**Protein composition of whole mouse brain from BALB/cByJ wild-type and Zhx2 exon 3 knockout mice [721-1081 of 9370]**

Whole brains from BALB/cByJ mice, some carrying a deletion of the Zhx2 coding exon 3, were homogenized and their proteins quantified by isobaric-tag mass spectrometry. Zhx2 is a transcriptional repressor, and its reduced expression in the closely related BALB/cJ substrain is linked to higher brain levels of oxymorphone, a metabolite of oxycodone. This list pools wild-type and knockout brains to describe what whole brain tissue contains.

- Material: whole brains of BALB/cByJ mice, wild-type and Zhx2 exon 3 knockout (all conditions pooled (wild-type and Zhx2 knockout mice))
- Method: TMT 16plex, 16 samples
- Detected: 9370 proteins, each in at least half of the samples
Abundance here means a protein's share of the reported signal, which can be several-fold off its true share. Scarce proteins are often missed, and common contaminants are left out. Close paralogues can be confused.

| rank | gene | amount (ppm) |
| --- | --- | --- |
| 721 | Hpca | 270 |
| 722 | Dnaja2 | 270 |
| 723 | Clasp1 | 270 |
| 724 | Snd1 | 270 |
| 725 | Lasp1 | 270 |
| 726 | Prnp | 270 |
| 727 | Atp2b4 | 270 |
| 728 | Eftud2 | 270 |
| 729 | Ptprd | 270 |
| 730 | Ablim2 | 270 |
| 731 | Rasal1 | 270 |
| 732 | Psma5 | 270 |
| 733 | Adcy9 | 270 |
| 734 | Add3 | 270 |
| 735 | Maoa | 270 |
| 736 | Psmc3 | 270 |
| 737 | Gcn1 | 270 |
| 738 | Sv2a | 270 |
| 739 | Psma1 | 270 |
| 740 | Pacsin2 | 260 |
| 741 | Cyrib | 260 |
| 742 | Prkacb | 260 |
| 743 | Fmnl1 | 260 |
| 744 | Rps18 | 260 |
| 745 | Tars1 | 260 |
| 746 | Selenbp1/Selenbp2 | 260 |
| 747 | Gspt1 | 260 |
| 748 | Cacna1e | 260 |
| 749 | Anp32a | 260 |
| 750 | Csnk2a2 | 260 |
| 751 | Rab7a | 260 |
| 752 | Epm2aip1 | 260 |
| 753 | Myo1b | 260 |
| 754 | Sacm1l | 260 |
| 755 | Map7d2 | 260 |
| 756 | Arhgap1 | 260 |
| 757 | Prepl | 260 |
| 758 | Oga | 260 |
| 759 | Arhgap35 | 260 |
| 760 | Pde1a | 260 |
| 761 | Exoc2 | 260 |
| 762 | Plcl2 | 260 |
| 763 | Dhrs1 | 260 |
| 764 | Cdc42bpa | 260 |
| 765 | Slc32a1 | 260 |
| 766 | Pcbp1 | 260 |
| 767 | Hip1r | 260 |
| 768 | Vwa8 | 260 |
| 769 | Micu3 | 260 |
| 770 | Rpl14 | 260 |
| 771 | Ppp2r2a | 260 |
| 772 | Ndufa4 | 260 |
| 773 | Camk2g | 260 |
| 774 | Sec31a | 260 |
| 775 | Mycbp2 | 260 |
| 776 | Rpl11 | 260 |
| 777 | Gabbr1 | 260 |
| 778 | Cryz | 260 |
| 779 | Rrbp1 | 260 |
| 780 | Cttn | 250 |
| 781 | Grid2 | 250 |
| 782 | Plcl1 | 250 |
| 783 | Camk4 | 250 |
| 784 | Klc1 | 250 |
| 785 | Dcun1d1 | 250 |
| 786 | Pgm2l1 | 250 |
| 787 | Alg2 | 250 |
| 788 | Stxbp5l | 250 |
| 789 | Slc6a17 | 250 |
| 790 | Sf3b3 | 250 |
| 791 | Omp | 250 |
| 792 | Igsf8 | 250 |
| 793 | Mobp | 250 |
| 794 | Aak1 | 250 |
| 795 | Vps45 | 250 |
| 796 | Tshz1 | 250 |
| 797 | Wasf1 | 250 |
| 798 | Arhgdia | 250 |
| 799 | Actr1b | 250 |
| 800 | Capn2 | 250 |
| 801 | Rdx | 250 |
| 802 | Pdia4 | 250 |
| 803 | Smarca5 | 250 |
| 804 | Smarcc2 | 250 |
| 805 | Cnrip1 | 250 |
| 806 | Rab3a | 250 |
| 807 | Cep170 | 250 |
| 808 | Tpt1 | 250 |
| 809 | Anxa2 | 250 |
| 810 | Mtcl3 | 250 |
| 811 | Adss1 | 250 |
| 812 | Arhgef2 | 250 |
| 813 | Pls3 | 250 |
| 814 | Cul1 | 250 |
| 815 | Comt | 250 |
| 816 | Rabep1 | 250 |
| 817 | Tanc2 | 250 |
| 818 | Lamc1 | 240 |
| 819 | Rab3gap2 | 240 |
| 820 | Agap2 | 240 |
| 821 | Ddx1 | 240 |
| 822 | Rida | 240 |
| 823 | Ap1m1 | 240 |
| 824 | Snrpg | 240 |
| 825 | Ptges3 | 240 |
| 826 | Diras2 | 240 |
| 827 | Asap1 | 240 |
| 828 | Kalrn | 240 |
| 829 | Eri3 | 240 |
| 830 | Vps13a | 240 |
| 831 | Rab35 | 240 |
| 832 | Hdhd2 | 240 |
| 833 | Ddx46 | 240 |
| 834 | Mpp2 | 240 |
| 835 | Rps11 | 240 |
| 836 | Cul4b | 240 |
| 837 | Necap1 | 240 |
| 838 | Slc8a2 | 240 |
| 839 | Sipa1l1 | 240 |
| 840 | Ppfia2 | 240 |
| 841 | Crocc | 240 |
| 842 | Relch | 240 |
| 843 | Ilf3 | 240 |
| 844 | Numa1 | 240 |
| 845 | Vat1 | 240 |
| 846 | Dip2b | 240 |
| 847 | Vps26b | 240 |
| 848 | Capza2 | 240 |
| 849 | Akap12 | 240 |
| 850 | Eif4b | 240 |
| 851 | Rbbp9 | 240 |
| 852 | Ndufs5 | 240 |
| 853 | Prpsap2 | 240 |
| 854 | Anks1b | 240 |
| 855 | Arhgef7 | 240 |
| 856 | Camkv | 240 |
| 857 | Xpo1 | 240 |
| 858 | Psma4 | 230 |
| 859 | Uqcrfs1 | 230 |
| 860 | Ccdc88a | 230 |
| 861 | Gart | 230 |
| 862 | Abhd12 | 230 |
| 863 | Dnaja4 | 230 |
| 864 | Kars1 | 230 |
| 865 | Limch1 | 230 |
| 866 | Smc3 | 230 |
| 867 | Dynll2 | 230 |
| 868 | St13 | 230 |
| 869 | Klc2 | 230 |
| 870 | Pcca | 230 |
| 871 | Nckipsd | 230 |
| 872 | Cntnap2 | 230 |
| 873 | Nrxn1 | 230 |
| 874 | Ranbp1 | 230 |
| 875 | Nutf2 | 230 |
| 876 | Plxnb1 | 230 |
| 877 | Etfa | 230 |
| 878 | Ppm1e | 230 |
| 879 | Pitpnm2 | 230 |
| 880 | Cacna2d1 | 230 |
| 881 | Pccb | 230 |
| 882 | Snrpd3 | 230 |
| 883 | Pde10a | 230 |
| 884 | Cops4 | 230 |
| 885 | Dars1 | 230 |
| 886 | Suclg1 | 230 |
| 887 | Rab12 | 230 |
| 888 | Coro1a | 230 |
| 889 | Snx1 | 230 |
| 890 | Tcp1 | 230 |
| 891 | Ddost | 230 |
| 892 | Rabggta | 230 |
| 893 | Agk | 230 |
| 894 | Ptk2 | 230 |
| 895 | Ivd | 230 |
| 896 | Ttc7b | 230 |
| 897 | Echs1 | 230 |
| 898 | Pip5k1c | 230 |
| 899 | Ddah1 | 230 |
| 900 | Gtf2i | 230 |
| 901 | Ndufab1 | 230 |
| 902 | Hnrnpa1 | 230 |
| 903 | Tjp1 | 230 |
| 904 | Dlgap1 | 230 |
| 905 | Plcg1 | 220 |
| 906 | Ecpas | 220 |
| 907 | Adam23 | 220 |
| 908 | Dync1li2 | 220 |
| 909 | Wfs1 | 220 |
| 910 | Gpr158 | 220 |
| 911 | Hcn1 | 220 |
| 912 | Lactb | 220 |
| 913 | Eef1d | 220 |
| 914 | Cplx2 | 220 |
| 915 | Trim23 | 220 |
| 916 | Clta | 220 |
| 917 | Cops7a | 220 |
| 918 | Cnot1 | 220 |
| 919 | Ide | 220 |
| 920 | Mtcl1 | 220 |
| 921 | Rhot1 | 220 |
| 922 | Hnrnpc | 220 |
| 923 | Ndrg2 | 220 |
| 924 | Cpne1 | 220 |
| 925 | Cdc42 | 220 |
| 926 | Grin2b | 220 |
| 927 | Psmd13 | 220 |
| 928 | Hspg2 | 220 |
| 929 | Cacybp | 220 |
| 930 | Eif3c | 220 |
| 931 | Caskin1 | 220 |
| 932 | Rab18 | 220 |
| 933 | Inpp5a | 220 |
| 934 | Rasgrf2 | 220 |
| 935 | Acat2 | 220 |
| 936 | Dhx15 | 220 |
| 937 | Mlec | 220 |
| 938 | Dync1i1 | 220 |
| 939 | Hectd1 | 220 |
| 940 | Bltp1 | 220 |
| 941 | Pck2 | 220 |
| 942 | Pitpnm1 | 220 |
| 943 | Nebl | 220 |
| 944 | Rpl5 | 220 |
| 945 | Acot9 | 220 |
| 946 | Rdh14 | 220 |
| 947 | Adss2 | 220 |
| 948 | Rab11b/Rab11a | 220 |
| 949 | Hibadh | 220 |
| 950 | Slc4a10 | 220 |
| 951 | Tenm4 | 220 |
| 952 | Atad3a | 220 |
| 953 | Vps29 | 220 |
| 954 | Nipsnap2 | 220 |
| 955 | Slc25a23 | 220 |
| 956 | Akap9 | 220 |
| 957 | Drg2 | 220 |
| 958 | Serpina3k | 220 |
| 959 | Adsl | 220 |
| 960 | Arl3 | 220 |
| 961 | RO60 | 210 |
| 962 | Aldh18a1 | 210 |
| 963 | Rnh1 | 210 |
| 964 | Cyp46a1 | 210 |
| 965 | Eif4g2 | 210 |
| 966 | Ptpn23 | 210 |
| 967 | Napa | 210 |
| 968 | Ctnnd2 | 210 |
| 969 | Iars2 | 210 |
| 970 | Coro7 | 210 |
| 971 | Rps4x | 210 |
| 972 | Phpt1 | 210 |
| 973 | Eef1g | 210 |
| 974 | Ndufv2 | 210 |
| 975 | Mccc1 | 210 |
| 976 | RTRAF | 210 |
| 977 | Ahcy | 210 |
| 978 | Arpc3 | 210 |
| 979 | Ccar2 | 210 |
| 980 | Hars1 | 210 |
| 981 | Rpl28 | 210 |
| 982 | Cul3 | 210 |
| 983 | Ptpn11 | 210 |
| 984 | Mpp3 | 210 |
| 985 | Rpl27a | 210 |
| 986 | Ndufa8 | 210 |
| 987 | Sod2 | 210 |
| 988 | Atic | 210 |
| 989 | Cops3 | 210 |
| 990 | Copg1 | 210 |
| 991 | Psip1 | 210 |
| 992 | Ddx17 | 210 |
| 993 | Mapre2 | 210 |
| 994 | Asns | 210 |
| 995 | Alcam | 210 |
| 996 | Cyb5r3 | 210 |
| 997 | Bcr | 210 |
| 998 | Top1 | 210 |
| 999 | Ganab | 210 |
| 1000 | Inpp4a | 210 |
| 1001 | Grm1 | 210 |
| 1002 | Syp | 210 |
| 1003 | Prex1 | 210 |
| 1004 | Gak | 210 |
| 1005 | Gnas | 210 |
| 1006 | Lancl2 | 210 |
| 1007 | Psmd14 | 210 |
| 1008 | Usp15 | 210 |
| 1009 | Serpinb6 | 210 |
| 1010 | Arhgap5 | 210 |
| 1011 | Exoc7 | 210 |
| 1012 | Ahsa1 | 210 |
| 1013 | Slc25a18 | 200 |
| 1014 | Pde1b | 200 |
| 1015 | Brsk1 | 200 |
| 1016 | Cacna2d3 | 200 |
| 1017 | Specc1 | 200 |
| 1018 | Map2k4 | 200 |
| 1019 | Lancl1 | 200 |
| 1020 | Pnpt1 | 200 |
| 1021 | Iqsec2 | 200 |
| 1022 | Sgta | 200 |
| 1023 | Supt16h | 200 |
| 1024 | Exoc8 | 200 |
| 1025 | Rab14 | 200 |
| 1026 | Kbtbd11 | 200 |
| 1027 | Brk1 | 200 |
| 1028 | Ttyh1 | 200 |
| 1029 | Arfgef3 | 200 |
| 1030 | Dock9 | 200 |
| 1031 | G3bp2 | 200 |
| 1032 | Slmap | 200 |
| 1033 | Slc39a10 | 200 |
| 1034 | Ptprn2 | 200 |
| 1035 | Lypla1 | 200 |
| 1036 | Cbr1 | 200 |
| 1037 | Bltp3b | 200 |
| 1038 | Tcerg1 | 200 |
| 1039 | Aldh1a1 | 200 |
| 1040 | Ndufb3 | 200 |
| 1041 | Vcpip1 | 200 |
| 1042 | Slk | 200 |
| 1043 | Dstn | 200 |
| 1044 | Psmd12 | 200 |
| 1045 | Psmc5 | 200 |
| 1046 | Hebp1 | 200 |
| 1047 | Gps1 | 200 |
| 1048 | Mars1 | 200 |
| 1049 | Hadh | 200 |
| 1050 | Rab3c | 200 |
| 1051 | Eif5b | 200 |
| 1052 | Dpp3 | 200 |
| 1053 | Ago2 | 200 |
| 1054 | Maob | 200 |
| 1055 | Glg1 | 200 |
| 1056 | Vps51 | 200 |
| 1057 | Dip2a | 200 |
| 1058 | Uba2 | 200 |
| 1059 | Actr2 | 200 |
| 1060 | Ppm1h | 200 |
| 1061 | Cat | 200 |
| 1062 | Uba6 | 200 |
| 1063 | Slc27a1 | 200 |
| 1064 | Gria1 | 190 |
| 1065 | Anxa3 | 190 |
| 1066 | Hnrnpdl | 190 |
| 1067 | Diras1 | 190 |
| 1068 | Hexb | 190 |
| 1069 | Mecp2 | 190 |
| 1070 | Stam | 190 |
| 1071 | Sarm1 | 190 |
| 1072 | Anxa11 | 190 |
| 1073 | Tbc1d10b | 190 |
| 1074 | Rtcb | 190 |
| 1075 | Osbpl8 | 190 |
| 1076 | Dab2ip | 190 |
| 1077 | Fabp7 | 190 |
| 1078 | Hadhb | 190 |
| 1079 | Prph | 190 |
| 1080 | Brsk2 | 190 |
| 1081 | Rhog | 190 |